Proteome of vemurafenib-resistant A375R versus parental A375 human melanoma cells (rows 1–269 of 539)

A375 is a human melanoma line with the BRAF V600E mutation. A375R was derived from it by selection with the BRAF inhibitor vemurafenib (PLX4032). Both lines were given DMSO vehicle for 36 hours and compared by label-free data-independent acquisition.

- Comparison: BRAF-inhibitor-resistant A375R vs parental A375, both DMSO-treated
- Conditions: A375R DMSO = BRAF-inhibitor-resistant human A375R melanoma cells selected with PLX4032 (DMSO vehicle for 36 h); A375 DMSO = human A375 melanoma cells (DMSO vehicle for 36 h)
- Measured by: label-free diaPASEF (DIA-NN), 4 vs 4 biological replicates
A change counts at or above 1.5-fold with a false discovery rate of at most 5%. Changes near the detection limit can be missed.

Of 5688 proteins compared, 246 were higher and 293 lower in “A375R DMSO” than in “A375 DMSO”.

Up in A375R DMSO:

| Gene | Protein | Fold | Replicates agreeing |
| --- | --- | --- | --- |
| SORBS2 | Sorbin and SH3 domain-containing protein 2 | 5.3-fold | 4/4 |
| TGM2 | Protein-glutamine gamma-glutamyltransferase 2 | 5-fold | 4/4 |
| TIMP3 | Metalloproteinase inhibitor 3 | 4.9-fold | 4/4 |
| LOXL4 | Lysyl oxidase homolog 4 | 4.9-fold | 4/4 |
| AKR1C2 | Aldo-keto reductase family 1 member C2 | 4.6-fold | 4/4 |
| MAGEA10 | Melanoma-associated antigen 10 | 4.5-fold | 4/4 |
| APOBEC3G | DNA dC->dU-editing enzyme APOBEC-3G | 4.3-fold | 4/4 |
| CEMIP | Cell migration-inducing and hyaluronan-binding protein | 3.7-fold | 4/4 |
| LPXN | Leupaxin | 3.5-fold | 4/4 |
| SFR1 | Swi5-dependent recombination DNA repair protein 1 homolog | 3.5-fold | 4/4 |
| SMTN | Smoothelin | 3.4-fold | 4/4 |
| ALCAM | CD166 antigen | 3.3-fold | 4/4 |
| AKR1C3 | Aldo-keto reductase family 1 member C3 | 3.3-fold | 4/4 |
| HLA-DQA1 | HLA class II histocompatibility antigen, DQ alpha 1 chain | 3.2-fold | 4/4 |
| RBMS2 | RNA-binding motif, single-stranded-interacting protein 2 | 3.1-fold | 4/4 |
| RABL2B/RABL2A | Rab-like protein 2B | 3.1-fold | 4/4 |
| THBS1 | Thrombospondin-1 | 3.1-fold | 4/4 |
| LAMTOR5 | Ragulator complex protein LAMTOR5 | 3.1-fold | 4/4 |
| GPRC5A | Retinoic acid-induced protein 3 | 3-fold | 4/4 |
| RAB38 | Ras-related protein Rab-38 | 3-fold | 4/4 |
| APOBEC3F | DNA dC->dU-editing enzyme APOBEC-3F | 3-fold | 4/4 |
| CAV1 | Caveolin-1 | 2.9-fold | 4/4 |
| APOBEC3C | DNA dC->dU-editing enzyme APOBEC-3C | 2.9-fold | 4/4 |
| HLA-DQB1 | HLA class II histocompatibility antigen, DQ beta 1 chain | 2.8-fold | 4/4 |
| TDRKH | Tudor and KH domain-containing protein | 2.8-fold | 4/4 |
| NIBAN1 | Protein Niban 1 | 2.6-fold | 4/4 |
| TNS2 | Tensin-2 | 2.6-fold | 4/4 |
| ITGA2 | Integrin alpha-2 | 2.6-fold | 4/4 |
| EHD2 | EH domain-containing protein 2 | 2.5-fold | 4/4 |
| NNMT | Nicotinamide N-methyltransferase | 2.5-fold | 4/4 |
| PRNP | Major prion protein | 2.5-fold | 4/4 |
| SVIP | Small VCP/p97-interacting protein | 2.5-fold | 4/4 |
| SQSTM1 | Sequestosome-1 | 2.4-fold | 4/4 |
| TRHDE | Thyrotropin-releasing hormone-degrading ectoenzyme | 2.4-fold | 4/4 |
| ARHGDIB | Rho GDP-dissociation inhibitor 2 | 2.4-fold | 4/4 |
| DUSP4 | Dual specificity protein phosphatase 4 | 2.4-fold | 4/4 |
| CD70 | CD70 antigen | 2.4-fold | 4/4 |
| KYNU | Kynureninase | 2.4-fold | 4/4 |
| FOSL1 | Fos-related antigen 1 | 2.4-fold | 4/4 |
| NGFR | Tumor necrosis factor receptor superfamily member 16 | 2.4-fold | 4/4 |
| SEMA3B | Semaphorin-3B | 2.3-fold | 4/4 |
| CAVIN1 | Caveolae-associated protein 1 | 2.3-fold | 4/4 |
| SPARC | SPARC | 2.3-fold | 4/4 |
| PLAUR | Urokinase plasminogen activator surface receptor | 2.3-fold | 4/4 |
| AXL | Tyrosine-protein kinase receptor UFO | 2.3-fold | 4/4 |
| S100B | Protein S100-B | 2.3-fold | 4/4 |
| MELK | Maternal embryonic leucine zipper kinase | 2.3-fold | 4/4 |
| FLRT3 | Leucine-rich repeat transmembrane protein FLRT3 | 2.3-fold | 4/4 |
| CD96 | T-cell surface protein tactile | 2.3-fold | 4/4 |
| KLF5 | Krueppel-like factor 5 | 2.3-fold | 4/4 |
| CAVIN3 | Caveolae-associated protein 3 | 2.3-fold | 4/4 |
| SLC2A1 | Solute carrier family 2, facilitated glucose transporter member 1 | 2.3-fold | 4/4 |
| ARPC1B | Actin-related protein 2/3 complex subunit 1B | 2.2-fold | 4/4 |
| MCL1 | Induced myeloid leukemia cell differentiation protein Mcl-1 | 2.2-fold | 4/4 |
| SLBP | Histone RNA hairpin-binding protein | 2.2-fold | 4/4 |
| NAMPT | Nicotinamide phosphoribosyltransferase | 2.2-fold | 4/4 |
| PROCR | Endothelial protein C receptor | 2.2-fold | 4/4 |
| RBPMS | RNA-binding protein with multiple splicing | 2.2-fold | 4/4 |
| FN1 | Fibronectin | 2.2-fold | 2/2 |
| MVP | Major vault protein | 2.2-fold | 4/4 |
| MCAM | Cell surface glycoprotein MUC18 | 2.2-fold | 4/4 |
| PCDH1 | Protocadherin-1 | 2.2-fold | 4/4 |
| CAPG | Macrophage-capping protein | 2.1-fold | 4/4 |
| ATP6V0A2 | V-type proton ATPase 116 kDa subunit a 2 | 2.1-fold | 4/4 |
| PLAT | Tissue-type plasminogen activator | 2.1-fold | 4/4 |
| PHLDA2 | Pleckstrin homology-like domain family A member 2 | 2.1-fold | 4/4 |
| PLEC | Plectin | 2.1-fold | 4/4 |
| ANXA2 | Annexin A2 | 2.1-fold | 4/4 |
| OTUD5 | OTU domain-containing protein 5 | 2.1-fold | 4/4 |
| DEGS1 | Sphingolipid delta(4)-desaturase DES1 | 2.1-fold | 4/4 |
| BCAM | Basal cell adhesion molecule | 2.1-fold | 4/4 |
| NCEH1 | Neutral cholesterol ester hydrolase 1 | 2.1-fold | 4/4 |
| SLC1A4 | Neutral amino acid transporter A | 2-fold | 4/4 |
| ZBTB38 | Zinc finger and BTB domain-containing protein 38 | 2-fold | 4/4 |
| ZNHIT6 | Box C/D snoRNA protein 1 | 2-fold | 4/4 |
| CCDC50 | Coiled-coil domain-containing protein 50 | 2-fold | 4/4 |
| GLRX | Glutaredoxin-1 | 2-fold | 4/4 |
| SAMD9 | Sterile alpha motif domain-containing protein 9 | 2-fold | 4/4 |
| NDRG1 | Protein NDRG1 | 2-fold | 4/4 |
| NEU1 | Sialidase-1 | 2-fold | 4/4 |
| DUSP23 | Dual specificity protein phosphatase 23 | 2-fold | 4/4 |
| CREB1 | Cyclic AMP-responsive element-binding protein 1 | 2-fold | 4/4 |
| CALB2 | Calretinin | 2-fold | 4/4 |
| SERPINB8 | Serpin B8 | 2-fold | 4/4 |
| MEAK7 | MTOR-associated protein MEAK7 | 2-fold | 4/4 |
| KCTD12 | BTB/POZ domain-containing protein KCTD12 | 2-fold | 4/4 |
| DERL1 | Derlin-1 | 2-fold | 4/4 |
| PEA15 | Astrocytic phosphoprotein PEA-15 | 1.9-fold | 4/4 |
| CHAC2 | Glutathione-specific gamma-glutamylcyclotransferase 2 | 1.9-fold | 4/4 |
| FRMD8 | FERM domain-containing protein 8 | 1.9-fold | 4/4 |
| SPDL1 | Protein Spindly | 1.9-fold | 4/4 |
| BLVRB | Flavin reductase (NADPH) | 1.9-fold | 4/4 |
| MYOF | Myoferlin | 1.9-fold | 4/4 |
| ADD2 | Beta-adducin | 1.9-fold | 4/4 |
| PLOD2 | Procollagen-lysine,2-oxoglutarate 5-dioxygenase 2 | 1.9-fold | 4/4 |
| SDF2 | Stromal cell-derived factor 2 | 1.9-fold | 4/4 |
| UBE2A | Ubiquitin-conjugating enzyme E2 A | 1.9-fold | 4/4 |
| S100A6 | Protein S100-A6 | 1.9-fold | 4/4 |
| CD55 | Complement decay-accelerating factor | 1.8-fold | 4/4 |
| CSRP1 | Cysteine and glycine-rich protein 1 | 1.8-fold | 4/4 |
| ANXA6 | Annexin A6 | 1.8-fold | 4/4 |
| MGAT1 | Alpha-1,3-mannosyl-glycoprotein 2-beta-N-acetylglucosaminyltransferase | 1.8-fold | 4/4 |
| EHD3 | EH domain-containing protein 3 | 1.8-fold | 4/4 |
| RUNX1 | Runt-related transcription factor 1 | 1.8-fold | 4/4 |
| ITGA1 | Integrin alpha-1 | 1.8-fold | 4/4 |

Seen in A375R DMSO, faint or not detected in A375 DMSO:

| Gene | Protein name | Replicates detected |
| --- | --- | --- |
| SPANXB1 | Sperm protein associated with the nucleus on the X chromosome B1 | 4/4 |
| PAGE1 | P antigen family member 1 | 4/4 |
| MAGEB2 | Melanoma-associated antigen B2 | 4/4 |
| NECTIN2 | Nectin-2 | 4/4 |
| MYEF2 | Myelin expression factor 2 | 4/4 |
| FAM111B | Serine protease FAM111B | 4/4 |
| COL13A1 | Collagen alpha-1(XIII) chain | 4/4 |
| NLRP2 | NACHT, LRR and PYD domains-containing protein 2 | 4/4 |

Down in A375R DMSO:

| Gene name | Description | Fold | Replicates agreeing |
| --- | --- | --- | --- |
| NES | Nestin | 9.8-fold | 4/4 |
| FHL1 | Four and a half LIM domains protein 1 | 5.6-fold | 3/3 |
| SERPINA3 | Alpha-1-antichymotrypsin | 4.1-fold | 4/4 |
| PRRX1 | Paired mesoderm homeobox protein 1 | 3.6-fold | 2/2 |
| ANKH | Mineralization regulator ANKH | 3.6-fold | 4/4 |
| LCP1 | Plastin-2 | 3.1-fold | 4/4 |
| MED29 | Mediator of RNA polymerase II transcription subunit 29 | 3.1-fold | 3/3 |
| ISYNA1 | Inositol-3-phosphate synthase 1 | 3.1-fold | 4/4 |
| PTPRA | Receptor-type tyrosine-protein phosphatase alpha | 3.1-fold | 4/4 |
| GBP2 | Guanylate-binding protein 2 | 3-fold | 4/4 |
| SPATS2L | SPATS2-like protein | 2.9-fold | 4/4 |
| SPG7 | Mitochondrial inner membrane m-AAA protease component paraplegin | 2.9-fold | 3/3 |
| SPRY4 | Protein sprouty homolog 4 | 2.9-fold | 4/4 |
| NEFL | Neurofilament light polypeptide | 2.6-fold | 4/4 |
| S100A4 | Protein S100-A4 | 2.6-fold | 4/4 |
| COL6A1 | Collagen alpha-1(VI) chain | 2.6-fold | 4/4 |
| SNCA | Alpha-synuclein | 2.4-fold | 4/4 |
| GSN | Gelsolin | 2.4-fold | 4/4 |
| D2HGDH | D-2-hydroxyglutarate dehydrogenase, mitochondrial | 2.4-fold | 2/2 |
| PTPN9 | Tyrosine-protein phosphatase non-receptor type 9 | 2.3-fold | 4/4 |
| ERO1B | ERO1-like protein beta | 2.3-fold | 4/4 |
| TXNIP | Thioredoxin-interacting protein | 2.3-fold | 4/4 |
| GALK2 | N-acetylgalactosamine kinase | 2.3-fold | 4/4 |
| ZCCHC3 | Zinc finger CCHC domain-containing protein 3 | 2.3-fold | 4/4 |
| FARP1 | FERM, ARHGEF and pleckstrin domain-containing protein 1 | 2.2-fold | 4/4 |
| CLK3 | Dual specificity protein kinase CLK3 | 2.2-fold | 4/4 |
| VPS13C | Intermembrane lipid transfer protein VPS13C | 2.2-fold | 4/4 |
| CKB | Creatine kinase B-type | 2.2-fold | 4/4 |
| EIF4EBP1 | Eukaryotic translation initiation factor 4E-binding protein 1 | 2.2-fold | 2/2 |
| MTFMT | Methionyl-tRNA formyltransferase, mitochondrial | 2.2-fold | 2/2 |
| SLC7A11 | Cystine/glutamate transporter | 2.2-fold | 4/4 |
| TPD52L1 | Tumor protein D53 | 2.2-fold | 4/4 |
| UPP1 | Uridine phosphorylase 1 | 2.2-fold | 4/4 |
| PKMYT1 | Membrane-associated tyrosine- and threonine-specific cdc2-inhibitory kinase | 2.1-fold | 3/3 |
| S100A3 | Protein S100-A3 | 2.1-fold | 4/4 |
| SLC25A40 | Mitochondrial glutathione transporter SLC25A40 | 2.1-fold | 3/3 |
| AGMO | Alkylglycerol monooxygenase | 2.1-fold | 4/4 |
| NPEPL1 | Probable aminopeptidase NPEPL1 | 2.1-fold | 4/4 |
| ATP13A1 | Endoplasmic reticulum transmembrane helix translocase | 2.1-fold | 4/4 |
| AVEN | Cell death regulator Aven | 2.1-fold | 4/4 |
| CNNM3 | Metal transporter CNNM3 | 2.1-fold | 4/4 |
| NSMAF | Protein FAN | 2.1-fold | 4/4 |
| AIF1L | Allograft inflammatory factor 1-like | 2.1-fold | 2/2 |
| CORO2B | Coronin-2B | 2-fold | 2/2 |
| MRC2 | C-type mannose receptor 2 | 2-fold | 4/4 |
| RUNX3 | Runt-related transcription factor 3 | 2-fold | 3/3 |
| TESC | Calcineurin B homologous protein 3 | 2-fold | 3/3 |
| MAP1B | Microtubule-associated protein 1B | 2-fold | 4/4 |
| MMP16 | Matrix metalloproteinase-16 | 2-fold | 4/4 |
| ACSS1 | Acetyl-coenzyme A synthetase 2-like, mitochondrial | 2-fold | 4/4 |
| NQO1 | NAD(P)H dehydrogenase [quinone] 1 | 2-fold | 4/4 |
| FAM241A | Uncharacterized protein FAM241A | 2-fold | 3/3 |
| MAP1A | Microtubule-associated protein 1A | 2-fold | 3/3 |
| SYNM | Synemin | 2-fold | 4/4 |
| VPS41 | Vacuolar protein sorting-associated protein 41 homolog | 2-fold | 4/4 |
| KXD1 | KxDL motif-containing protein 1 | 2-fold | 4/4 |
| TRAPPC9 | Trafficking protein particle complex subunit 9 | 2-fold | 2/2 |
| SORD | Sorbitol dehydrogenase | 1.9-fold | 4/4 |
| SEPTIN6 | Septin-6 | 1.9-fold | 4/4 |
| TTC38 | Tetratricopeptide repeat protein 38 | 1.9-fold | 4/4 |
| MLST8 | Target of rapamycin complex subunit LST8 | 1.9-fold | 4/4 |
| HERC1 | Probable E3 ubiquitin-protein ligase HERC1 | 1.9-fold | 4/4 |
| INO80 | Chromatin-remodeling ATPase INO80 | 1.9-fold | 4/4 |
| ADSL | Adenylosuccinate lyase | 1.9-fold | 4/4 |
| CBX2 | Chromobox protein homolog 2 | 1.9-fold | 4/4 |
| TTC33 | Tetratricopeptide repeat protein 33 | 1.9-fold | 2/2 |
| PCOLCE | Procollagen C-endopeptidase enhancer 1 | 1.9-fold | 2/2 |
| TNC | Tenascin | 1.9-fold | 4/4 |
| GGA2 | ADP-ribosylation factor-binding protein GGA2 | 1.9-fold | 3/3 |
| HDGFL3 | Hepatoma-derived growth factor-related protein 3 | 1.9-fold | 4/4 |
| CISD1 | CDGSH iron-sulfur domain-containing protein 1 | 1.9-fold | 4/4 |
| CHD3 | Chromodomain-helicase-DNA-binding protein 3 | 1.9-fold | 4/4 |
| ARHGAP35 | Rho GTPase-activating protein 35 | 1.8-fold | 4/4 |
| GTPBP2 | GTP-binding protein 2 | 1.8-fold | 4/4 |
| FRMD6 | FERM domain-containing protein 6 | 1.8-fold | 4/4 |
| MLYCD | Malonyl-CoA decarboxylase, mitochondrial | 1.8-fold | 4/4 |
| PRDM10 | PR domain zinc finger protein 10 | 1.8-fold | 4/4 |
| ARPIN | Arpin | 1.8-fold | 4/4 |
| TAF5 | Transcription initiation factor TFIID subunit 5 | 1.8-fold | 4/4 |
| TAPBP | Tapasin | 1.8-fold | 4/4 |
| CRYBG1 | Beta/gamma crystallin domain-containing protein 1 | 1.8-fold | 4/4 |
| NHSL1 | NHS-like protein 1 | 1.8-fold | 4/4 |
| ITPRID2 | Protein ITPRID2 | 1.8-fold | 4/4 |
| ZNF609 | Zinc finger protein 609 | 1.8-fold | 4/4 |
| TSC1 | Hamartin | 1.8-fold | 4/4 |
| PTGFRN | Prostaglandin F2 receptor negative regulator | 1.8-fold | 4/4 |
| HDHD3 | Haloacid dehalogenase-like hydrolase domain-containing protein 3 | 1.8-fold | 4/4 |
| RPL22L1 | Ribosomal protein eL22-like | 1.8-fold | 4/4 |
| F8A1 | 40-kDa huntingtin-associated protein | 1.8-fold | 4/4 |
| MACROD1 | ADP-ribose glycohydrolase MACROD1 | 1.8-fold | 4/4 |
| RPUSD2 | Pseudouridylate synthase RPUSD2 | 1.8-fold | 4/4 |
| PRELID3B | PRELI domain containing protein 3B | 1.8-fold | 3/3 |
| MAU2 | MAU2 chromatid cohesion factor homolog | 1.8-fold | 4/4 |
| GALNS | N-acetylgalactosamine-6-sulfatase | 1.8-fold | 4/4 |
| PPIB | Peptidyl-prolyl cis-trans isomerase B | 1.8-fold | 4/4 |
| ANKS1A | Ankyrin repeat and SAM domain-containing protein 1A | 1.8-fold | 3/3 |
| NUP210 | Nuclear pore membrane glycoprotein 210 | 1.8-fold | 4/4 |
| POLG | DNA polymerase subunit gamma-1 | 1.8-fold | 2/2 |
| RPP25 | Ribonuclease P protein subunit p25 | 1.7-fold | 4/4 |
| MYO5A | Unconventional myosin-Va | 1.7-fold | 4/4 |
| USP3 | Ubiquitin carboxyl-terminal hydrolase 3 | 1.7-fold | 4/4 |
| PEX26 | Peroxisome assembly protein 26 | 1.7-fold | 3/3 |
| TRIM65 | E3 ubiquitin-protein ligase TRIM65 | 1.7-fold | 4/4 |
| SATB2 | DNA-binding protein SATB2 | 1.7-fold | 2/2 |
| NFAT5 | Nuclear factor of activated T-cells 5 | 1.7-fold | 4/4 |

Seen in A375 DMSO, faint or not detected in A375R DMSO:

| Symbol | Protein name | Replicates detected |
| --- | --- | --- |
| DNM3 | Dynamin-3 | 4/4 |
| SNUPN | Snurportin-1 | 4/4 |
| SNRNP48 | U11/U12 small nuclear ribonucleoprotein 48 kDa protein | 4/4 |
| STRA6 | Receptor for retinol uptake STRA6 | 4/4 |
| NRDE2 | Nuclear exosome regulator NRDE2 | 4/4 |
| KDM2B | Lysine-specific demethylase 2B | 4/4 |
| ASS1 | Argininosuccinate synthase | 4/4 |
| ACTL8 | Actin-like protein 8 | 4/4 |
| POLR2M | DNA-directed RNA polymerase II subunit GRINL1A | 4/4 |
| DPH6 | Diphthine--ammonia ligase | 4/4 |
| CIAO3 | Cytosolic iron-sulfur assembly component 3 | 4/4 |
| SSX2 | Protein SSX2 | 4/4 |
| TRABD | TraB domain-containing protein | 4/4 |
| CCNB2 | G2/mitotic-specific cyclin-B2 | 4/4 |
| DENND1A | DENN domain-containing protein 1A | 4/4 |
| R3HDM1 | R3H domain-containing protein 1 | 4/4 |
| RLBP1 | Retinaldehyde-binding protein 1 | 4/4 |
| STN1 | CST complex subunit STN1 | 4/4 |
| NAV1 | Neuron navigator 1 | 4/4 |
| RPS6KC1 | Ribosomal protein S6 kinase delta-1 | 4/4 |
| MIF4GD | MIF4G domain-containing protein | 4/4 |
| TMOD2 | Tropomodulin-2 | 4/4 |
| FMN1 | Formin-1 | 4/4 |
| SHROOM1 | Protein Shroom1 | 4/4 |
| IBTK | Inhibitor of Bruton tyrosine kinase | 4/4 |
| MAP2K7 | Dual specificity mitogen-activated protein kinase kinase 7 | 4/4 |
| TRIM14 | Tripartite motif-containing protein 14 | 4/4 |
| TAF2 | Transcription initiation factor TFIID subunit 2 | 4/4 |
| CARMIL2 | Capping protein, Arp2/3 and myosin-I linker protein 2 | 4/4 |
| GALNT14 | Polypeptide N-acetylgalactosaminyltransferase 14 | 4/4 |
| FAM120C | Constitutive coactivator of PPAR-gamma-like protein 2 | 4/4 |
| GLB1L2 | Beta-galactosidase-1-like protein 2 | 4/4 |
| ULK3 | Serine/threonine-protein kinase ULK3 | 4/4 |
| WDR7 | WD repeat-containing protein 7 | 4/4 |
| LAD1 | Ladinin-1 | 4/4 |
| GRB10 | Growth factor receptor-bound protein 10 | 4/4 |
| FRMD3 | FERM domain-containing protein 3 | 4/4 |
| MIEF1 | Mitochondrial dynamics protein MIEF1 | 4/4 |
| AMMECR1 | Nuclear protein AMMECR1 | 4/4 |
| PTPN13 | Tyrosine-protein phosphatase non-receptor type 13 | 4/4 |
| TGFBRAP1 | Transforming growth factor-beta receptor-associated protein 1 | 4/4 |
| FAM210A | Protein FAM210A | 4/4 |
| GSE1 | Genetic suppressor element 1 | 4/4 |
| RTKN | Rhotekin | 4/4 |
| MAN2C1 | Alpha-mannosidase 2C1 | 4/4 |
| ARL5B/ARL5A | ADP-ribosylation factor-like protein 5B | 4/4 |
| ST7 | Suppressor of tumorigenicity 7 protein | 4/4 |
| FRMD5 | FERM domain-containing protein 5 | 4/4 |
| TBC1D1 | TBC1 domain family member 1 | 4/4 |
| TMEM186 | Transmembrane protein 186 | 4/4 |
| MLLT6 | Protein AF-17 | 4/4 |

Resistant cells gain several cancer-testis antigens, with MAGEA10 up and SPANXB1, PAGE1 and MAGEB2 detected only in resistant cells, though SSX2 is detected only in parental cells. Also higher are several APOBEC3 cytidine deaminases and matrix-related proteins such as TGM2, TIMP3 and LOXL4. Nestin falls almost tenfold. Because A375R is a single line selected over a long period, some differences may reflect its selection history rather than the resistance mechanism itself.